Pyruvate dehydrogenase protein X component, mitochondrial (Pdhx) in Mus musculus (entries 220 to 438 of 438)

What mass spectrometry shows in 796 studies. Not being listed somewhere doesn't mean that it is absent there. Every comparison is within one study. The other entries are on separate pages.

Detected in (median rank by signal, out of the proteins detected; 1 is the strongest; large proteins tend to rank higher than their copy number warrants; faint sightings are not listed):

* cecum; no. 2000 of 4200 (1 study)
* spinal cord macrophages; no. 2800 of 8400 (1 study)
* embryonic cerebral cortex; no. 2400 of 6200 (2 studies, 2300 to 2500)
* bone marrow-derived macrophages; no. 2400 of 6200 (8 studies, middle half 2100 to 3000)
* AML12 cells; no. 2000 of 4100 (3 studies, 1400 to 2000)
* spleen B cells; no. 2400 of 5900 (2 studies)
* liver sinusoidal endothelial cells; no. 2500 of 6500 (1 study)
* naive CD8+ T cells; no. 2100 of 4700 (2 studies, 1300 to 3000)
* neural stem cells; no. 2000 of 4000 (3 studies, 1200 to 3500)
* small intestine epithelium; no. 2000 of 4200 (2 studies, 1500 to 2600)
* peritoneal exudate cells; no. 2200 of 4700 (1 study)
* NCU10K cells; no. 1900 of 3600 (1 study)
* cortical cultures (Mus musculus with Human alphaherpesvirus 1); no. 2000 of 4100 (1 study)
* CD4+ T cells; no. 2600 of 7100 (7 studies, 1900 to 3400)
* distal colon; no. 2400 of 6000 (1 study)
* bone marrow neutrophils; no. 1900 of 3400 (1 study)
* back skin; no. 1900 of 3600 (1 study)
* cortical neurons (Mus musculus with West Nile virus); no. 2200 of 4800 (1 study)
* anterior presomitic mesoderm; no. 2800 of 7500 (1 study)
* lung neutrophils; no. 2000 of 3800 (1 study)
* proximal colon; no. 2500 of 5900 (1 study)
* lymph node T cells; no. 2700 of 7000 (1 study)
* B16-F10 cells; no. 2800 of 7400 (1 study)
* intestinal crypts; no. 2100 of 4100 (1 study)
* Ba/F3 cells; no. 2400 of 5300 (2 studies, 2200 to 2500)
* B cells; no. 2600 of 6000 (3 studies, 1800 to 2700)
* lung adenocarcinoma cells; no. 2500 of 5500 (1 study)
* MH22a cells; no. 2600 of 6300 (1 study)
* gastruloids; no. 2400 of 5000 (1 study)
* Pfa1 embryonic fibroblasts; no. 1800 of 2800 (1 study)
* cultured microglia; no. 2900 of 7000 (1 study)
* T cells; no. 2700 of 6100 (3 studies, 1500 to 3700)
* blood progenitor cells; no. 3100 of 8300 (1 study)
* posterior presomitic mesoderm; no. 3000 of 7400 (1 study)
* iKras PDAC cells; no. 2500 of 5100 (1 study)
* peritoneal mast cells; no. 2400 of 4700 (1 study)
* bone marrow monocytes; no. 2200 of 4100 (1 study)
* cortical cultures; no. 2300 of 4200 (1 study)
* podocytes; no. 2600 of 5500 (2 studies, 1500 to 3700)
* small cell lung cancer cells; no. 2700 of 5700 (1 study)
* CLU177 cells; no. 2300 of 4100 (1 study)
* marginal zone B cells; no. 2500 of 4900 (1 study)
* splenic marginal zone B cells; no. 2500 of 4900 (1 study)
* lung fibroblasts; no. 3000 of 7100 (1 study)
* spleen T cells; no. 2100 of 3300 (1 study)
* retinal progenitor cells; no. 2500 of 4700 (1 study)
* 3T3-L1 adipocytes; no. 2000 of 3000 (1 study)
* head; no. 2800 of 5800 (1 study)
* pre-B cells; no. 2100 of 3100 (1 study)
* natural killer cells; no. 2500 of 4600 (2 studies, 2500 to 2600)
* embryo head; no. 3200 of 7400 (1 study)
* preCFU-E bone marrow progenitors; no. 2500 of 4400 (1 study)
* Paneth cells; no. 2600 of 4600 (1 study)
* lens; no. 2200 of 3200 (1 study)
* BMA3.1A7 cells; no. 2900 of 5500 (1 study)
* lineage-negative bone marrow cells; no. 2500 of 4000 (1 study)
* cortical GFP-negative cells; no. 2200 of 3200 (1 study)
* ileum; no. 3100 of 6100 (1 study)
* Paneth cells (Mus musculus with Salmonella enterica); no. 2700 of 4600 (1 study)
* LLC cells; no. 3000 of 5500 (1 study)
* γδT17 cells; no. 3200 of 6100 (1 study)
* AML cells; no. 3100 of 5600 (1 study)
* calvaria; no. 2800 of 4600 (1 study)
* pericytes; no. 2900 of 5000 (1 study)
* cytotoxic T cells; no. 3400 of 6600 (5 studies, 3000 to 3900)
* neocortex; no. 3000 of 5100 (1 study)
* skin fibroblasts; no. 3100 of 5400 (1 study)
* bone marrow pro/pre-B cells; no. 2700 of 4200 (1 study)
* liver endothelial cells; no. 2800 of 4100 (1 study)
* MutuDC cells; no. 3600 of 6400 (1 study)
* preMegE bone marrow progenitors; no. 2900 of 4200 (1 study)
* E0771 cells; no. 3500 of 6000 (1 study)
* pancreatic epithelial cells; no. 3400 of 5400 (1 study)
* CGR8 cells; no. 3700 of 6000 (1 study)
* bone marrow inflammatory monocytes; no. 4300 of 6700 (1 study)
* blood myeloid cells; no. 4200 of 6000 (1 study)
* mammary xenograft tumor (Homo sapiens with Mus musculus); no. 5300 of 8100 (1 study)

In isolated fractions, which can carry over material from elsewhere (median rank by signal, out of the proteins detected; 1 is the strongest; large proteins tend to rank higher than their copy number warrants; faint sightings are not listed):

* brown adipocytes, mitochondria; no. 160 of 3200 (1 study)
* skeletal muscle, mitochondria; no. 92 of 680 (2 studies, 88 to 97)
* brown adipose tissue, mitochondria; no. 120 of 1100 (7 studies, 78 to 210)
* brain, mitochondria; no. 190 of 2700 (2 studies, 150 to 230)
* prefrontal cortex, synaptic membranes; no. 210 of 3100 (1 study)
* gastrocnemius muscle, soluble fraction; no. 270 of 4300 (1 study)
* hippocampus, autophagic vesicles; no. 180 of 1800 (1 study)
* striatum, synaptic mitochondria; no. 140 of 1000 (1 study)
* heart, membranes; no. 270 of 3800 (2 studies, 110 to 440)
* hippocampus, synaptic membranes; no. 250 of 2900 (1 study)
* triceps brachii muscle, soluble fraction; no. 130 of 720 (1 study)
* heart left ventricle, soluble fraction; no. 300 of 3800 (1 study)
* heart, mitochondria; no. 140 of 890 (13 studies, middle half 120 to 180)
* hippocampus, P2 membrane fraction; no. 260 of 2900 (1 study)
* cerebral cortex, synaptoneurosomes; no. 410 of 5500 (2 studies, 270 to 560)
* heart, decellularized extracellular matrix; no. 290 of 2600 (1 study)
* cerebral cortex, synaptic fraction; no. 240 of 1700 (1 study)
* hippocampus, synaptosomes; no. 380 of 3900 (6 studies, 250 to 600)
* kidney, mitochondria; no. 240 of 1600 (1 study)
* striatum synaptosomes, synaptosomes; no. 320 of 2500 (1 study)
* synaptosomes; no. 350 of 2300 (2 studies, 300 to 400)
* skeletal muscle, integral membranes; no. 250 of 1100 (1 study)
* brain, synaptosomes; no. 320 of 1800 (1 study)
* cerebellum, synaptic membranes; no. 410 of 3000 (1 study)
* skeletal muscle, soluble fraction; no. 420 of 3100 (1 study)
* brain, membranes; no. 480 of 3900 (3 studies, 450 to 570)
* brain and spinal cord, myelin; no. 510 of 4400 (1 study)
* retina, membranes; no. 500 of 4200 (1 study)
* cerebral cortex, synaptosomes; no. 630 of 6400 (2 studies, 560 to 700)
* striatum, synaptosomes; no. 690 of 7800 (1 study)
* liver, mitochondria; no. 370 of 2100 (4 studies, 120 to 590)
* kidney tubular epithelial cells, mitochondria; no. 300 of 1400 (1 study)
* macrophages, ribosomes; no. 320 of 1400 (1 study)
* retina photoreceptor segments, photoreceptor segments; no. 470 of 3000 (1 study)
* hippocampus, FACS-sorted mossy fiber synaptosomes; no. 450 of 2400 (1 study)
* skeletal muscle, cytosol; no. 370 of 1500 (1 study)
* kidney, extracted fraction; no. 510 of 2300 (1 study)
* hepatic stellate cells, membranes; no. 690 of 3900 (1 study)
* testis, 80S ribosomes; no. 410 of 1400 (1 study)
* bone marrow, membranes; no. 1000 of 8500 (1 study)
* forebrain, integral membranes; no. 510 of 1900 (1 study)
* skeletal muscle, insoluble fraction; no. 520 of 1800 (1 study)
* cortical neuron soma, soma; no. 950 of 5800 (1 study)
* inferior colliculus, synaptosome-enriched P2 fraction; no. 870 of 4700 (1 study)
* striatum, synaptic membranes; no. 670 of 2700 (2 studies, 570 to 770)
* frontal cortex, synaptosomes; no. 700 of 2800 (1 study)
* pachytene/diplotene/diakinesis spermatocytes, chromatin; no. 600 of 2000 (1 study)
* small intestinal epithelial cells, membranes; no. 1100 of 6400 (1 study)
* kidney, nuclear extract; no. 1200 of 7200 (1 study)
* brain microvessels, microvascular fragments; no. 1500 of 9100 (1 study)
* brain, synaptic vesicles; no. 880 of 3100 (1 study)
* brain, synaptoneurosomes; no. 1100 of 4300 (1 study)
* gonadal white adipocytes, culture medium; no. 1400 of 6900 (1 study)
* cortical neuron neurites, neurites; no. 1200 of 4500 (1 study)
* liver, nuclear extract; no. 1500 of 6500 (1 study)
* liver, cytoplasm; no. 1700 of 6600 (1 study)
* cerebral cortex, cytosol; no. 2300 of 8200 (1 study)
* lung, nuclear extract; no. 2200 of 7400 (1 study)
* hippocampus, cytosol; no. 2300 of 7800 (1 study)

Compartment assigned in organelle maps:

* mitochondrion; cortical neurons, primary neurons, kidney, liver, tibialis anterior muscle, E14TG2a cells, RAW264.7 cells

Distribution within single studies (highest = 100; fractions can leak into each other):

* heart mitochondria 100, brown adipose tissue mitochondria 95, kidney mitochondria 18, liver mitochondria 9
* left ventricle 100, right ventricle 93, left atrium 46, right atrium 41
* brain 100, kidney 73, liver 52
* kidney 100, lung 31, thymus 9, spleen 6
* skeletal muscle 100, muscle-tendon junction 64, tendon 36
* BV-2 cells 100, microglia 50, cultured microglia 49
* brain 100, kidney 77, liver 45
* heart 100, skeletal muscle 51, brain 25, gonadal adipose tissue 18, down to spleen 4
* dorsal spinal cord 100, dorsal root ganglion 39, sciatic nerve 31, paw skin 13
* fractions of 4T1 cells: blebbisomes 100, motile vesicles 97, 2800 g pellet 58, large extracellular vesicles 17, down to small extracellular vesicles 3

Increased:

* single pre-implantation mouse embryos; FOXO inhibitor vs none, both under mTOR inhibitor for 5 days: 1.6-fold (n=4)
* brain of C57BL/6J mice; 4 weeks vs 1 week of age: 3.1-fold (n=9)
* primary CD4+ T cells from mice transduced with an empty vector; CD3/CD28 activation for 24 h vs non-stimulated, empty vector: 1.6-fold (n=4)
* primary CD4+ T cells from mice transduced with an empty vector; CD3/CD28 activation for 48 h vs non-stimulated, empty vector: 1.6-fold (n=4)
* cultured mouse cells with wild-type ZNG1; Beng50 vs untreated, wild-type cells: 1.6-fold (n=4)
* ultrapure mitochondria isolated from hearts of 17-week-old mice; Ssbp1 knockout vs control: 1.5-fold (n=5)
* mouse HL-1 cardiomyocyte cells; hypoxia (10% O2) 48 h vs normoxia: 2.6-fold (n=3)
* kidney of C57BL/6J mice; 4 weeks vs 1 week of age: 2.8-fold (n=10)
* liver tissue of adult male C57BL/6N mice on a chow diet; IMT vs vehicle, both on a chow diet: 1.5-fold (n=3)
* liver of C57BL/6J mice; 4 weeks vs 1 week of age: 1.7-fold (n=10)
* mouse embryonic fibroblast (MEF) cells; osmotic stress (sucrose 450 mosm/L, 24 h) vs control medium, both mock transfected: 1.8-fold (n=5)
* mouse embryonic fibroblast (MEF) cells; osmotic stress (sucrose 450 mosm/L, 24 h) vs control medium, both Bpgm knockdown: 1.6-fold (n=5)
* oocytes isolated from mouse ovaries; postnatal day 15 vs day 10: 1.6-fold (n=6)
* conditioned medium from ex vivo cultured perigonadal adipose tissue of adult male C57BL/6J mice; overfeeding-induced obesity vs ad libitum obesity: 1.8-fold (n=5)
* sorted male germ cells from mouse testis; early pachytene vs zygotene spermatocytes: 1.5-fold (n=3)
* subcutaneous white adipose tissue of male C57BL/6J mice; cold (5 °C) vs thermoneutral (30 °C), 3 weeks: 5.5-fold (n=5)
* white adipose tissue of mice; 5% protein vs 20% protein diet, both high-carbohydrate, wild type: 2.7-fold (n=4)

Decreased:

* 3T3-L1 adipocytes differentiated in culture; Lactobacillus reuteri lysate vs untreated, day 8 of differentiation: 2.2-fold (n=4)
* interscapular brown adipose tissue of mice; high-fat diet vs normal chow diet: 1.4-fold (n=4)
* CD8+ T cells from wild-type mice; CD3/CD28 stimulation for 48 h vs not stimulated, Foxk1 knockout: 1.5-fold (n=4)
* EpCAM+ colonic epithelial cells sorted from distal colon of C57BL/6 mice; wild-type C. rodentium-attached cells (6 dpi) vs uninfected: 1.5-fold (n=3)
* EpCAM+ colonic epithelial cells sorted from distal colon of C57BL/6 mice; CRM12 C. rodentium-attached cells (6 dpi) vs uninfected: 1.4-fold (n=3)
* epiblast-like cells differentiated for 48 h from mouse J1 embryonic stem cells vs naive mouse J1 embryonic stem cells cultured in 2i/LIF; epiblast-like cells (48 h differentiation) vs naive embryonic stem cells, both wild type: 1.9-fold (n=3)
* medium conditioned for 24 h by gonadal white adipose tissue adipocytes from high-fat-diet-fed mice; medium from Atg7 knockout adipocytes vs medium from wild type adipocytes, both on high-fat diet: 2.1-fold (n=4)
* heart tissue of mice; heterozygous Chchd10 mutant knock-in vs wild type: 1.4-fold (n=4)
* hearts of mice; Rbm20-R636Q homozygous (DCM) vs wild type, both given PBS: 1.4-fold (n=4)
* NP-40 soluble fraction of left ventricles of 14-17 week old mice; Rbm20 P635L knock-in vs wild type: 1.4-fold (n=6)
* NP-40 soluble fraction of left ventricles of 14-17 week old mice; Rbm20 R636Q knock-in vs wild type: 1.5-fold (n=6)
* immortalized bone-marrow-derived macrophages from mice; Pam3CSK4 priming then transfected lipid IVa vs untreated: 2.4-fold (n=3)
* kidney of adult mice; unilateral ureteral obstruction vs sham operation: 5.9-fold (n=5)
* liver of 1-year-old mice; Fbxl4 knockout vs wild type: 1.5-fold (n=3)
* liver of male C57BL/6 mice; CCl4 vs olive oil control: 1.4-fold (n=3)
* livers of adult female mice after 24 h fasting; hepatocyte Tsc1 knockout with RagA GTP vs wild type: 1.3-fold (n=4)
* right ventricle of mice; Pkp2 conditional knockout vs control: 1.6-fold (n=5)
* right ventricle of adult mice; high-fat diet, L-NAME and chronic hypoxia vs standard chow diet: 1.5-fold (n=4)
* laser-microdissected type I fibers of soleus and tibialis anterior muscle from mice; homozygous R349P desmin knock-in vs wild type, type I fibers: 2.6-fold (n=3)
* laser-microdissected type IIa fibers of soleus and tibialis anterior muscle from mice; homozygous R349P desmin knock-in vs wild type, type IIa fibers: 2.2-fold (n=3)
* testes of adult mice; Mov10l1 conditional knockout vs littermate control: 1.6-fold (n=5)

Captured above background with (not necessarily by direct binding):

* APEX2 proximity-labelling streptavidin pull-downs from mouse C2C12 myoblasts; Twinkle-APEX2 vs empty vector: quantified only in Twinkle-APEX2 (n=3)
* APEX2 proximity-labelling streptavidin pull-downs from mouse C2C12 myoblasts; Twinkle-K320E-APEX2 vs empty vector: quantified only in K320E-APEX2 (n=3)
* anti-FLAG pull-downs from Atg7 knockout mouse embryonic fibroblasts; ATG7(2) pull-down vs empty vector pull-down: 2.2-fold (n=3)
* acyl-biotin exchange pull-downs from immortalized mouse bone marrow-derived macrophages; hydroxylamine-treated vs no-hydroxylamine control, untreated cells: 20-fold (n=3)
* acyl-biotin exchange pull-downs from immortalized mouse bone marrow-derived macrophages; hydroxylamine-treated vs no-hydroxylamine control, LPS-stimulated cells: 18-fold (n=3)
* streptavidin pull-downs of mitochondrial proximity-labeled proteins from dissociated kidney cells of healthy C57BL/6 mice; photocatalyst CAT-S labeling vs no-catalyst control: 2.6-fold (n=3)
* anti-TBL1XR1 pull-downs from mouse MIN6 insulinoma cells vs anti-FLAG control pull-downs from mouse MIN6 insulinoma cells; anti-TBL1XR1 pull-down vs anti-FLAG control pull-down: 11-fold (n=4)
* antibody-guided proximity-labeling pull-downs from mouse RAW264.7 macrophage cells; SSBP1 antibody vs PABPC1 antibody: 7.6-fold (n=3)

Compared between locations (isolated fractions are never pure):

* extracellular vesicles from mouse 4T1 breast cancer cells; MoVes vs small EVs: 34-fold higher (n=3)
* extracellular vesicles from mouse 4T1 breast cancer cells; MoVes vs large EVs: 4.9-fold higher (n=3)
* Mus musculus; isolated brain endothelial cells vs full brain tissue: 2-fold lower (n=4)
* Mus musculus synaptic membranes; cerebellum vs hippocampus, males: 1.5-fold lower (n=4)
* Mus musculus; dentate gyrus granule cells vs CA pyramidal cells: 1.5-fold lower (n=2)
* Mus musculus; dorsal spinal cord vs dorsal root ganglia: 2.5-fold higher (n=6)
* Mus musculus mitochondria; heart vs skeletal muscle mitochondria, fed: 1.6-fold lower (n=5)
* Mus musculus mitochondria; kidney vs liver: 2-fold higher (n=5)
* Mus musculus; kidney vs brain: 1.4-fold lower (n=2)
* Mus musculus; kidney vs brain: 1.3-fold lower (n=2)
* Mus musculus nuclear extract; kidney vs liver, ZT7: 2.5-fold higher (n=3)
* heart tissue of mice; left atrium vs left ventricle: 2.1-fold lower (n=3)
* Mus musculus mitochondria; liver vs heart: 11-fold lower (n=5)
* Mus musculus; liver vs kidney: 1.3-fold lower (n=4)
* Mus musculus; liver vs brain: 1.9-fold lower (n=2)
* Mus musculus; liver vs brain: 2.2-fold lower (n=2)
* Mus musculus; lung vs kidney: 3.3-fold lower (n=3)
* Mus musculus; outer nuclear layer vs photoreceptor segments, in control mice: 4.4-fold lower (n=6)
* heart tissue of mice; right atrium vs right ventricle: 2.3-fold lower (n=3)
* myosin-heavy-chain-immunolabeled, laser-microdissected skeletal muscle fibers from soleus and tibialis anterior of wild-type mice; type IIb vs type I fibers: 1.7-fold higher (n=15)
* myosin-heavy-chain-immunolabeled, laser-microdissected skeletal muscle fibers from soleus and tibialis anterior of wild-type mice; type IIx vs type I fibers: 1.7-fold higher (n=13)
* soleus muscle of mice, dissected into parts; tendon vs central muscle: 2.7-fold lower (n=4)
* soleus muscle of mice, dissected into parts; tendon vs muscle-tendon junction: 1.8-fold lower (n=4)

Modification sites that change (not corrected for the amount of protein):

* S163 phosphorylation (Q8BKZ9): mouse 3T3-L1 adipocytes differentiated in culture; dexamethasone vs untreated, both insulin-stimulated: 2.1-fold higher (n=4)
* S163 phosphorylation (Q8BKZ9): mouse 3T3-L1 adipocytes differentiated in culture; dexamethasone vs untreated, both unstimulated: 2.2-fold higher (n=4)
* S163 phosphorylation (Q8BKZ9): mouse Ba/F3 pro-B cells expressing JAK2; JAK2 V617F vs wild-type JAK2, both untreated: 2-fold higher (n=4)